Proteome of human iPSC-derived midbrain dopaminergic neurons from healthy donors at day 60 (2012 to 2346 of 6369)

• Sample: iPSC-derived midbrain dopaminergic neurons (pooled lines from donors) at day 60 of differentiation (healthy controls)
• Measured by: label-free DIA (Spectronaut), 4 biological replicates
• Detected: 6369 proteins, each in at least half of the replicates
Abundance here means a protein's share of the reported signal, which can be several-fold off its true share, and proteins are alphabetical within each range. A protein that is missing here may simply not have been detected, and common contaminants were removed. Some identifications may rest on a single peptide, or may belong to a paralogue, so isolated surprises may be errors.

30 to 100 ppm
• AAGAB (Alpha- and gamma-adaptin-binding protein p34) [Q6PD74]
• ACACA (Acetyl-CoA carboxylase 1) [Q13085]
• ACACB (Acetyl-CoA carboxylase 2) [O00763]
• ACAP1 (Arf-GAP with coiled-coil, ANK repeat and PH domain-containing protein 1) [Q15027]
• ACYP2 (Acylphosphatase-2) [P14621]
• ADCY8 (Adenylate cyclase type 8) [P40145]
• ADGRL1 (Adhesion G protein-coupled receptor L1) [O94910]
• ADK (Adenosine kinase) [P55263]
• ADSL (Adenylosuccinate lyase) [P30566]
• AGAP1 (Arf-GAP with GTPase, ANK repeat and PH domain-containing protein 1) [Q9UPQ3]
• AGFG1 (Arf-GAP domain and FG repeat-containing protein 1) [P52594]
• AGPS (Alkyldihydroxyacetonephosphate synthase, peroxisomal) [O00116]
• AGR2 (Anterior gradient protein 2 homolog) [O95994]
• AK4 (Adenylate kinase 4, mitochondrial) [P27144]
• AK5 (Adenylate kinase isoenzyme 5) [Q9Y6K8]
• ALDH1A3 (Retinaldehyde dehydrogenase 3) [P47895]
• ALDH3A2 (Aldehyde dehydrogenase family 3 member A2) [P51648]
• ANAPC1 (Anaphase-promoting complex subunit 1) [Q9H1A4]
• ANKFY1 (Rabankyrin-5) [Q9P2R3]
• ANXA3 (Annexin A3) [P12429]
• AP1S1 (AP-1 complex subunit sigma-1A) [P61966]
• AP3M1 (AP-3 complex subunit mu-1) [Q9Y2T2]
• APBA1 (Amyloid-beta A4 precursor protein-binding family A member 1) [Q02410]
• APOE (Apolipoprotein E) [P02649]
• APPL1 (DCC-interacting protein 13-alpha) [Q9UKG1]
• ARFGAP3 (ADP-ribosylation factor GTPase-activating protein 3) [Q9NP61]
• ARFGEF3 (Brefeldin A-inhibited guanine nucleotide-exchange protein 3) [Q5TH69]
• ARFIP1 (Arfaptin-1) [P53367]
• ARHGEF7 (Rho guanine nucleotide exchange factor 7) [Q14155]
• ARMC1 (Armadillo repeat-containing protein 1) [Q9NVT9]
• ARMCX3 (Armadillo repeat-containing X-linked protein 3) [Q9UH62]
• ARSD (Arylsulfatase D) [P51689]
• ATG3 (Ubiquitin-like-conjugating enzyme ATG3) [Q9NT62]
• ATG4B (Cysteine protease ATG4B) [Q9Y4P1]
• ATP2C1 (Calcium-transporting ATPase type 2C member 1) [P98194]
• ATP8A2 (Phospholipid-transporting ATPase IB) [Q9NTI2]
• B2M (Beta-2-microglobulin) [P61769]
• BACC1 (BPTF-associated chromatin complex component 1) [Q8IXM2]
• BAG2 (BAG family molecular chaperone regulator 2) [O95816]
• BCAS2 (Pre-mRNA-splicing factor SPF27) [O75934]
• BLOC1S2 (Biogenesis of lysosome-related organelles complex 1 subunit 2) [Q6QNY1]
• BMERB1 (bMERB domain-containing protein 1) [Q96MC5]
• BPGM (Bisphosphoglycerate mutase) [P07738]
• BPHL (Serine hydrolase BPHL) [Q86WA6]
• BTF3 (Transcription factor BTF3) [P20290]
• BZW2 (eIF5-mimic protein 1) [Q9Y6E2]
• C11orf54 (Ester hydrolase C11orf54) [Q9H0W9]
• C22orf42 (Uncharacterized protein C22orf42) [Q6IC83]
• CAP2 (Adenylyl cyclase-associated protein 2) [P40123]
• CAPG (Macrophage-capping protein) [P40121]
• CASP3 (Caspase-3) [P42574]
• CDH11 (Cadherin-11) [P55287]
• CDK5RAP3 (CDK5 regulatory subunit-associated protein 3) [Q96JB5]
• CELF2 (CUGBP Elav-like family member 2) [O95319]
• CEMIP (Cell migration-inducing and hyaluronan-binding protein) [Q8WUJ3]
• CHID1 (Chitinase domain-containing protein 1) [Q9BWS9]
• CHMP2B (Charged multivesicular body protein 2b) [Q9UQN3]
• CHORDC1 (Cysteine and histidine-rich domain-containing protein 1) [Q9UHD1]
• CHP1 (Calcineurin B homologous protein 1) [Q99653]
• CHRNG (Acetylcholine receptor subunit gamma) [P07510]
• CLASP2 (CLIP-associating protein 2) [O75122]
• CLPTM1 (Putative lipid scramblase CLPTM1) [O96005]
• CMC1 (COX assembly mitochondrial protein homolog) [Q7Z7K0]
• CNOT1 (CCR4-NOT transcription complex subunit 1) [A5YKK6]
• CNTNAP1 (Contactin-associated protein 1) [P78357]
• COA3 (Cytochrome c oxidase assembly factor 3 homolog, mitochondrial) [Q9Y2R0]
• COG8 (Conserved oligomeric Golgi complex subunit 8) [Q96MW5]
• COL5A1 (Collagen alpha-1(V) chain) [P20908]
• COMT (Catechol O-methyltransferase) [P21964]
• COQ9 (Ubiquinone biosynthesis protein COQ9, mitochondrial) [O75208]
• COX17 (Cytochrome c oxidase copper chaperone) [Q14061]
• CPOX (Oxygen-dependent coproporphyrinogen-III oxidase, mitochondrial) [P36551]
• CPSF7 (Cleavage and polyadenylation specificity factor subunit 7) [Q8N684]
• CRYL1 (Lambda-crystallin homolog) [Q9Y2S2]
• CTBS (Di-N-acetylchitobiase) [Q01459]
• CTSH (Pro-cathepsin H) [P09668]
• CYBRD1 (Plasma membrane ascorbate-dependent reductase CYBRD1) [Q53TN4]
• DAG1 (Dystroglycan 1) [Q14118]
• DBT (Lipoamide acyltransferase component of branched-chain alpha-keto acid dehydrogenase complex, mitochondrial) [P11182]
• DCAF7 (DDB1- and CUL4-associated factor 7) [P61962]
• DCAKD (Dephospho-CoA kinase domain-containing protein) [Q8WVC6]
• DCTPP1 (dCTP pyrophosphatase 1) [Q9H773]
• DCUN1D1 (DCN1-like protein 1) [Q96GG9]
• DHCR24 (Delta(24)-sterol reductase) [Q15392]
• DIAPH1 (Protein diaphanous homolog 1) [O60610]
• DIRAS1 (GTP-binding protein Di-Ras1) [O95057]
• DNA2 (DNA replication ATP-dependent helicase/nuclease DNA2) [P51530]
• DNAH17 (Dynein axonemal heavy chain 17) [Q9UFH2]
• DNAJC3 (DnaJ homolog subfamily C member 3) [Q13217]
• DPM1 (Dolichol-phosphate mannosyltransferase subunit 1) [O60762]
• DPYD (Dihydropyrimidine dehydrogenase [NADP(+)]) [Q12882]
• DRG1 (Developmentally-regulated GTP-binding protein 1) [Q9Y295]
• DUT (Deoxyuridine 5'-triphosphate nucleotidohydrolase, mitochondrial) [P33316]
• ECI2 (Enoyl-CoA delta isomerase 2) [O75521]
• EDC4 (Enhancer of mRNA-decapping protein 4) [Q6P2E9]
• EFNB3 (Ephrin-B3) [Q15768]
• EGFR (Epidermal growth factor receptor) [P00533]
• EIF2AK2 (Interferon-induced, double-stranded RNA-activated protein kinase) [P19525]
• EIF2B1 (Translation initiation factor eIF2B subunit alpha) [Q14232]
• EIF3H (Eukaryotic translation initiation factor 3 subunit H) [O15372]
• EIF3K (Eukaryotic translation initiation factor 3 subunit K) [Q9UBQ5]
• EMILIN1 (EMILIN-1) [Q9Y6C2]
• ENY2 (Transcription and mRNA export factor ENY2) [Q9NPA8]
• EPN2 (Epsin-2) [O95208]
• ERAP1 (Endoplasmic reticulum aminopeptidase 1) [Q9NZ08]
• ERLEC1 (Endoplasmic reticulum lectin 1) [Q96DZ1]
• EVL (Ena/VASP-like protein) [Q9UI08]
• EXOSC8 (Exosome complex component RRP43) [Q96B26]
• FAM136A (Protein FAM136A) [Q96C01]
• FAM234B (Protein FAM234B) [A2RU67]
• FBLN5 (Fibulin-5) [Q9UBX5]
• FLOT1 (Flotillin-1) [O75955]
• FN1 (Fibronectin) [P02751]
• FNBP1L (Formin-binding protein 1-like) [Q5T0N5]
• FSD1L (FSD1-like protein) [Q9BXM9]
• FTO (Alpha-ketoglutarate-dependent dioxygenase FTO) [Q9C0B1]
• GALK1 (Galactokinase) [P51570]
• GAPVD1 (GTPase-activating protein and VPS9 domain-containing protein 1) [Q14C86]
• GAS2 (Growth arrest-specific protein 2) [O43903]
• GATD1 (Glutamine amidotransferase-like class 1 domain-containing protein 1) [Q8NB37]
• GBF1 (Golgi-specific brefeldin A-resistance guanine nucleotide exchange factor 1) [Q92538]
• GGCX (Vitamin K-dependent gamma-carboxylase) [P38435]
• GOLGA2 (Golgin subfamily A member 2) [Q08379]
• GOLGA3 (Golgin subfamily A member 3) [Q08378]
• GOLPH3 (Golgi phosphoprotein 3) [Q9H4A6]
• GOSR2 (Golgi SNAP receptor complex member 2) [O14653]
• GPD1L (Glycerol-3-phosphate dehydrogenase 1-like protein) [Q8N335]
• GPX4 (Phospholipid hydroperoxide glutathione peroxidase GPX4) [P36969]
• GRPEL1 (GrpE protein homolog 1, mitochondrial) [Q9HAV7]
• GSPT2 (Eukaryotic peptide chain release factor GTP-binding subunit ERF3B) [Q8IYD1]
• GSS (Glutathione synthetase) [P48637]
• GTF2I (General transcription factor II-I) [P78347]
• GTPBP1 (GTP-binding protein 1) [O00178]
• GUSB (Beta-glucuronidase) [P08236]
• H3-7 (Histone H3-7) [Q5TEC6]
• H6PD (GDH/6PGL endoplasmic bifunctional protein) [O95479]
• HCFC1 (Host cell factor 1) [P51610]
• HDHD5 (Haloacid dehalogenase-like hydrolase domain-containing 5) [Q9BXW7]
• HEBP1 (Heme-binding protein 1) [Q9NRV9]
• HLA-A (HLA class I histocompatibility antigen, A alpha chain) [P04439]
• HMGCL (Hydroxymethylglutaryl-CoA lyase, mitochondrial) [P35914]
• HMGN5 (High mobility group nucleosome-binding domain-containing protein 5) [P82970]
• HOOK3 (Protein Hook homolog 3) [Q86VS8]
• IGSF8 (Immunoglobulin superfamily member 8) [Q969P0]
• ITGA3 (Integrin alpha-3) [P26006]
• ITGA5 (Integrin alpha-5) [P08648]
• ITSN1 (Intersectin-1) [Q15811]
• KCTD3 (BTB/POZ domain-containing protein KCTD3) [Q9Y597]
• KIDINS220 (Kinase D-interacting substrate of 220 kDa) [Q9ULH0]
• KIF3A (Kinesin-like protein KIF3A) [Q9Y496]
• LCMT1 (Leucine carboxyl methyltransferase 1) [Q9UIC8]
• LIMS1 (LIM and senescent cell antigen-like-containing domain protein 1) [P48059]
• LRRC57 (Leucine-rich repeat-containing protein 57) [Q8N9N7]
• LSM1 (U6 snRNA-associated Sm-like protein LSm1) [O15116]
• LSM14A (Protein LSM14 homolog A) [Q8ND56]
• LSM5 (U6 snRNA-associated Sm-like protein LSm5) [Q9Y4Y9]
• LSM8 (U6 snRNA-associated Sm-like protein LSm8) [O95777]
• MAT2B (Methionine adenosyltransferase 2 subunit beta) [Q9NZL9]
• MBLAC2 (Acyl-coenzyme A thioesterase MBLAC2) [Q68D91]
• MCF2L (Guanine nucleotide exchange factor DBS) [O15068]
• MCFD2 (Multiple coagulation factor deficiency protein 2) [Q8NI22]
• ME1 (NADP-dependent malic enzyme) [P48163]
• MGAT1 (Alpha-1,3-mannosyl-glycoprotein 2-beta-N-acetylglucosaminyltransferase) [P26572]
• MIA3 (Transport and Golgi organization protein 1 homolog) [Q5JRA6]
• MLLT11 (Protein AF1q) [Q13015]
• MPC1 (Mitochondrial pyruvate carrier 1) [Q9Y5U8]
• MPC2 (Mitochondrial pyruvate carrier 2) [O95563]
• MRPL46 (Large ribosomal subunit protein mL46) [Q9H2W6]
• MRPS22 (Small ribosomal subunit protein mS22) [P82650]
• MT-ND2 (NADH-ubiquinone oxidoreductase chain 2) [P03891]
• MT-ND4 (NADH-ubiquinone oxidoreductase chain 4) [P03905]
• MTCH2 (Mitochondrial carrier homolog 2) [Q9Y6C9]
• MTOR (Serine/threonine-protein kinase mTOR) [P42345]
• MYG1 (MYG1 exonuclease) [Q9HB07]
• MYLK (Myosin light chain kinase, smooth muscle) [Q15746]
• MYOM1 (Myomesin-1) [P52179]
• NAP1L5 (Nucleosome assembly protein 1-like 5) [Q96NT1]
• NBEA (Neurobeachin) [Q8NFP9]
• NCLN (BOS complex subunit NCLN) [Q969V3]
• NCS1 (Neuronal calcium sensor 1) [P62166]
• NDFIP1 (NEDD4 family-interacting protein 1) [Q9BT67]
• NDRG3 (Protein NDRG3) [Q9UGV2]
• NDUFA11 (NADH dehydrogenase [ubiquinone] 1 alpha subcomplex subunit 11) [Q86Y39]
• NDUFA12 (NADH dehydrogenase [ubiquinone] 1 alpha subcomplex subunit 12) [Q9UI09]
• NDUFAF2 (NADH dehydrogenase [ubiquinone] 1 alpha subcomplex assembly factor 2) [Q8N183]
• NDUFAF3 (NADH dehydrogenase [ubiquinone] 1 alpha subcomplex assembly factor 3) [Q9BU61]
• NDUFB4 (NADH dehydrogenase [ubiquinone] 1 beta subcomplex subunit 4) [O95168]
• NDUFB5 (NADH dehydrogenase [ubiquinone] 1 beta subcomplex subunit 5, mitochondrial) [O43674]
• NDUFS4 (NADH dehydrogenase [ubiquinone] iron-sulfur protein 4, mitochondrial) [O43181]
• NEDD4L (E3 ubiquitin-protein ligase NEDD4-like) [Q96PU5]
• NID1 (Nidogen-1) [P14543]
• NIF3L1 (NIF3-like protein 1) [Q9GZT8]
• NRDC (Nardilysin) [O43847]
• NRP2 (Neuropilin-2) [O60462]
• NT5DC2 (5'-nucleotidase domain-containing protein 2) [Q9H857]
• NUMA1 (Nuclear mitotic apparatus protein 1) [Q14980]
• NUMBL (Numb-like protein) [Q9Y6R0]
• NUP62 (Nuclear pore glycoprotein p62) [P37198]
• NUP93 (Nuclear pore complex protein Nup93) [Q8N1F7]
• NXN (Nucleoredoxin) [Q6DKJ4]
• OCRL (Inositol polyphosphate 5-phosphatase OCRL) [Q01968]
• OPTN (Optineurin) [Q96CV9]
• OR6C70 (Olfactory receptor 6C70) [A6NIJ9]
• PCBP3 (Poly(rC)-binding protein 3) [P57721]
• PCCB (Propionyl-CoA carboxylase beta chain, mitochondrial) [P05166]
• PCNP (PEST proteolytic signal-containing nuclear protein) [Q8WW12]
• PCYOX1L (Prenylcysteine oxidase 1-like) [Q8NBM8]
• PCYT2 (Ethanolamine-phosphate cytidylyltransferase) [Q99447]
• PDE3A (cGMP-inhibited 3',5'-cyclic phosphodiesterase 3A) [Q14432]
• PEX11B (Peroxisomal membrane protein 11B) [O96011]
• PFKFB2 (6-phosphofructo-2-kinase/fructose-2,6-bisphosphatase 2) [O60825]
• PGP (Glycerol-3-phosphate phosphatase) [A6NDG6]
• PIGK (GPI-anchor transamidase) [Q92643]
• PIGT (GPI-anchor transamidase component PIGT) [Q969N2]
• PLOD3 (Multifunctional procollagen lysine hydroxylase and glycosyltransferase LH3) [O60568]
• PLP2 (Proteolipid protein 2) [Q04941]
• PMM2 (Phosphomannomutase 2) [O15305]
• PON2 (Serum paraoxonase/arylesterase 2) [Q15165]
• PPAT (Amidophosphoribosyltransferase) [Q06203]
• PPIF (Peptidyl-prolyl cis-trans isomerase F, mitochondrial) [P30405]
• PPIL3 (Peptidyl-prolyl cis-trans isomerase-like 3) [Q9H2H8]
• PPL (Periplakin) [O60437]
• PPP2CB (Serine/threonine-protein phosphatase 2A catalytic subunit beta isoform) [P62714]
• PRKACA (cAMP-dependent protein kinase catalytic subunit alpha) [P17612]
• PTS (6-pyruvoyl tetrahydrobiopterin synthase) [Q03393]
• PTTG1IP (Pituitary tumor-transforming gene 1 protein-interacting protein) [P53801]
• PYCR2 (Pyrroline-5-carboxylate reductase 2) [Q96C36]
• RAB12 (Ras-related protein Rab-12) [Q6IQ22]
• RAB33A (Ras-related protein Rab-33A) [Q14088]
• RAB34 (Ras-related protein Rab-34) [Q9BZG1]
• RAB4B (Ras-related protein Rab-4B) [P61018]
• RABGAP1 (Rab GTPase-activating protein 1) [Q9Y3P9]
• RABGGTA (Geranylgeranyl transferase type-2 subunit alpha) [Q92696]
• RAPH1 (Ras-associated and pleckstrin homology domains-containing protein 1) [Q70E73]
• RBBP7 (Histone-binding protein RBBP7) [Q16576]
• RBM3 (RNA-binding protein 3) [P98179]
• RECQL (ATP-dependent DNA helicase Q1) [P46063]
• REEP2 (Receptor expression-enhancing protein 2) [Q9BRK0]
• RFK (Riboflavin kinase) [Q969G6]
• RFLNB (Refilin-B) [Q8N5W9]
• RHOG (Rho-related GTP-binding protein RhoG) [P84095]
• RIMOC1 (RAB7A-interacting MON1-CCZ1 complex subunit 1) [A6NDU8]
• ROCK2 (Rho-associated protein kinase 2) [O75116]
• ROGDI (Protein rogdi homolog) [Q9GZN7]
• ROMO1 (Reactive oxygen species modulator 1) [P60602]
• RPA2 (Replication protein A 32 kDa subunit) [P15927]
• RPL10 (Large ribosomal subunit protein uL16) [P27635]
• RPL32 (Large ribosomal subunit protein eL32) [P62910]
• RPL36AL (Ribosomal protein eL42-like) [Q969Q0]
• RPL37A (Large ribosomal subunit protein eL43) [P61513]
• RPS24 (Small ribosomal subunit protein eS24) [P62847]
• RPS27L (Ribosomal protein eS27-like) [Q71UM5]
• RTL1 (Retrotransposon-like protein 1) [A6NKG5]
• S100A1 (Protein S100-A1) [P23297]
• SART3 (Spliceosome associated factor 3, U4/U6 recycling protein) [Q15020]
• SC5D (Lathosterol oxidase) [O75845]
• SCOC (Short coiled-coil protein) [Q9UIL1]
• SCYL1 (N-terminal kinase-like protein) [Q96KG9]
• SDF4 (45 kDa calcium-binding protein) [Q9BRK5]
• SELENOF (Selenoprotein F) [O60613]
• SEPHS1 (Selenide, water dikinase 1) [P49903]
• SERINC1 (Serine incorporator 1) [Q9NRX5]
• SEZ6L2 (Seizure 6-like protein 2) [Q6UXD5]
• SF3B4 (Splicing factor 3B subunit 4) [Q15427]
• SF3B6 (Splicing factor 3B subunit 6) [Q9Y3B4]
• SIAE (Sialate O-acetylesterase) [Q9HAT2]
• SLC17A6 (Vesicular glutamate transporter 2) [Q9P2U8]
• SLC2A13 (Proton myo-inositol cotransporter) [Q96QE2]
• SLC39A10 (Zinc transporter ZIP10) [Q9ULF5]
• SLC4A4 (Electrogenic sodium bicarbonate cotransporter 1) [Q9Y6R1]
• SMARCC2 (SWI/SNF complex subunit SMARCC2) [Q8TAQ2]
• SNRNP200 (U5 small nuclear ribonucleoprotein 200 kDa helicase) [O75643]
• SNRNP40 (U5 small nuclear ribonucleoprotein 40 kDa protein) [Q96DI7]
• SNRPC (U1 small nuclear ribonucleoprotein C) [P09234]
• SNX1 (Sorting nexin-1) [Q13596]
• SNX4 (Sorting nexin-4) [O95219]
• SNX5 (Sorting nexin-5) [Q9Y5X3]
• SORBS2 (Sorbin and SH3 domain-containing protein 2) [O94875]
• SPTBN4 (Spectrin beta chain, non-erythrocytic 4) [Q9H254]
• SQSTM1 (Sequestosome-1) [Q13501]
• SRR (Serine racemase) [Q9GZT4]
• SRSF9 (Serine/arginine-rich splicing factor 9) [Q13242]
• STIM1 (Stromal interaction molecule 1) [Q13586]
• STK39 (STE20/SPS1-related proline-alanine-rich protein kinase) [Q9UEW8]
• SULT1A1 (Sulfotransferase 1A1) [P50225]
• SYNJ2BP (Synaptojanin-2-binding protein) [P57105]
• TACO1 (Translational activator of cytochrome c oxidase 1) [Q9BSH4]
• TBC1D13 (TBC1 domain family member 13) [Q9NVG8]
• TCERG1 (Transcription elongation regulator 1) [O14776]
• TCF25 (Ribosome quality control complex subunit TCF25) [Q9BQ70]
• TES (Testin) [Q9UGI8]
• TGM2 (Protein-glutamine gamma-glutamyltransferase 2) [P21980]
• THNSL1 (Threonine synthase-like 1) [Q8IYQ7]
• THUMPD1 (THUMP domain-containing protein 1) [Q9NXG2]
• TMA16 (Translation machinery-associated protein 16) [Q96EY4]
• TMEFF1 (Tomoregulin-1) [Q8IYR6]
• TMEM163 (Transmembrane protein 163) [Q8TC26]
• TMEM192 (Transmembrane protein 192) [Q8IY95]
• TMX4 (Thioredoxin-related transmembrane protein 4) [Q9H1E5]
• TNKS1BP1 (182 kDa tankyrase-1-binding protein) [Q9C0C2]
• TOM1L2 (TOM1-like protein 2) [Q6ZVM7]
• TONSL (Tonsoku-like protein) [Q96HA7]
• TRAPPC4 (Trafficking protein particle complex subunit 4) [Q9Y296]
• TSFM (Elongation factor Ts, mitochondrial) [P43897]
• TSG101 (Tumor susceptibility gene 101 protein) [Q99816]
• TSNAX (Translin-associated protein X) [Q99598]
• TTLL12 (Tubulin--tyrosine ligase-like protein 12) [Q14166]
• TUSC3 (Dolichyl-diphosphooligosaccharide--protein glycosyltransferase subunit TUSC3) [Q13454]
• TWF1 (Twinfilin-1) [Q12792]
• TXLNA (Alpha-taxilin) [P40222]
• UAP1 (UDP-N-acetylhexosamine pyrophosphorylase) [Q16222]
• UBA5 (Ubiquitin-like modifier-activating enzyme 5) [Q9GZZ9]
• UBE2D1 (Ubiquitin-conjugating enzyme E2 D1) [P51668]
• UBL4A (Ubiquitin-like protein 4A) [P11441]
• UBL5 (Ubiquitin-like protein 5) [Q9BZL1]
• UBLCP1 (Ubiquitin-like domain-containing CTD phosphatase 1) [Q8WVY7]
• UFC1 (Ubiquitin-fold modifier-conjugating enzyme 1) [Q9Y3C8]
• UFM1 (Ubiquitin-fold modifier 1) [P61960]
• UQCC2 (Ubiquinol-cytochrome c reductase complex assembly factor 2) [Q9BRT2]
• UQCR10 (Cytochrome b-c1 complex subunit 9) [Q9UDW1]
• UROD (Uroporphyrinogen decarboxylase) [P06132]
• USP11 (Ubiquitin carboxyl-terminal hydrolase 11) [P51784]
• VASN (Vasorin) [Q6EMK4]
• VIP (VIP peptides) [P01282]
• VPS13C (Intermembrane lipid transfer protein VPS13C) [Q709C8]
• VPS25 (Vacuolar protein-sorting-associated protein 25) [Q9BRG1]
• VPS28 (Vacuolar protein sorting-associated protein 28 homolog) [Q9UK41]
• VTI1B (Vesicle transport through interaction with t-SNAREs homolog 1B) [Q9UEU0]
• WDR37 (WD repeat-containing protein 37) [Q9Y2I8]
• WDR44 (WD repeat-containing protein 44) [Q5JSH3]
• XPOT (Exportin-T) [O43592]
• XPR1 (Solute carrier family 53 member 1) [Q9UBH6]
• ZMPSTE24 (CAAX prenyl protease 1 homolog) [O75844]
• ZNF428 (Zinc finger protein 428) [Q96B54]
• ZNF622 (Cytoplasmic 60S subunit biogenesis factor ZNF622) [Q969S3]